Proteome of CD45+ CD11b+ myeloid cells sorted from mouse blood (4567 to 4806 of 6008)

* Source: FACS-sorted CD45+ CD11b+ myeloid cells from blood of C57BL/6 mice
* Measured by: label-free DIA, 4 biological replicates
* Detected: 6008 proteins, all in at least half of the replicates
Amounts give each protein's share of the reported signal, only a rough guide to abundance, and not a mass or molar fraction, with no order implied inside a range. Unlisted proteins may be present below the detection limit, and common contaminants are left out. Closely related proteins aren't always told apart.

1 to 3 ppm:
* Abca9
* Abcc1
* Abhd11
* Ace2
* Adam15
* Adh1
* Afg2a
* Agap3
* Alg10b
* Alg9
* Amfr
* Ankrd17
* Aox1
* Ap3s1
* Ap4b1
* Ap4s1
* Apoa4
* Apobec1
* Apobec3
* Arl14ep
* Atp6v0a2
* Bccip
* Bckdk
* Bcl10
* Bltp2
* C1galt1c1
* C2cd2l
* C8b
* Cactin
* Calhm2
* Calu
* Cant1
* Casp2
* Ccdc134
* Ccdc80
* Champ1
* Chd2
* Ciao3
* Cic
* Clec5a
* Clta
* Cog4
* Cox5b
* Crtc3
* Csnk1e
* Ctdsp1
* Cuta
* Cyld
* Dctn2
* Dctn6
* Ddx18
* Ddx50
* Dennd1a
* Dennd4a
* Dhx37
* Dhx40
* Dhx57
* Dmap1
* Dnajb6
* Dop1a
* Dph2
* Dpy19l1
* Efnb1
* Eif3k
* Eipr1
* Ercc4
* Etv6
* Extl2
* F2
* Fahd2a
* Fam3a
* Fbxw11
* Fgfr4
* Fndc3b
* Fubp3
* Ghitm
* Gmeb1
* Guk1
* Heatr6
* Helz2
* Hnrnph3
* Ifnar2
* Ifngr1
* Igfbp1
* Igkc
* Il18r1
* Ints6
* Ipo8
* Ireb2
* Irf9
* Isg20l2
* Kif13a
* Kif4
* Klhdc4
* Lage3
* Lamb2
* Lamtor2
* Lck
* Lin54
* Llgl1
* LRWD1
* Lsm3
* Man1a2
* Man1b1
* Maoa
* Mapk7
* Marcksl1
* Med14
* Med15
* Med23
* Mef2d
* Mettl16
* Mettl3
* Mfn1
* Mgst3
* Mmp19
* Mmtag2
* Mpp7
* Mpv17
* Mrpl13
* Mrpl4
* Mrpl41
* Mrps17
* Mrps18a
* Mrps25
* Mrps26
* Mrps7
* Myof
* N4bp2
* Naa30
* Naa40
* Nacc1
* Nagpa
* Nasp
* Nbas
* Nde1/Ndel1
* Ndufc2
* Nemf
* Nfatc2
* Nfic
* Nlrp12
* Nlrp1a
* Noc4l
* Nol11
* Nol7
* Nop2
* Notch3
* Npm3
* Nsmce1
* Nsun5
* Ntmt1
* Ntpcr
* Osbpl3
* Pan2
* Pank2
* Pank4
* Parp2
* Pcbd1
* Pcdhgc3
* Pcnt
* Pdp1
* Pelo
* Pfdn6
* Phf14
* Pola2
* Poldip2
* Polr1a
* Prdm2
* Prdx3
* Prkag2
* Prkch
* Prxl2b
* Ptcd3
* Pusl1
* Qtrt1
* Rad9a
* Rapgef6
* Rasa4
* Rbm19
* Rbm33
* Ripor1
* Rit1
* Rnaseh2a
* RO60
* Rpap1
* Rtn4ip1
* Rufy3
* Runx1
* Scrn2
* Sema3a
* Sephs1
* Setd7
* Sft2d2
* Slc25a45
* Slc39a11
* Slc41a3
* Smap
* Smarcad1
* Smg9
* Smpdl3b
* Smyd5
* Sowahc
* Spryd4
* Srpk1
* Steap4
* Steep1
* Stim2
* Suds3
* Tada1
* Taf1
* Tamm41
* Tapt1
* Tbc1d22a
* Tecpr1
* Tex10
* Tgs1
* Thoc3
* Tifa
* Tifab
* Tjp2
* Tor1a
* Trappc6b
* Tsen34
* Ttyh3
* Tubb2a/Tubb2b
* Txndc12
* Ubap2
* Usp34
* Usp48
* Wapl
* Wdr13
* Wdr36
* Wdr46
* Wtap
* Xrcc1
* Yif1a
* Yipf5
* Zer1
* Zfyve16
* Znf771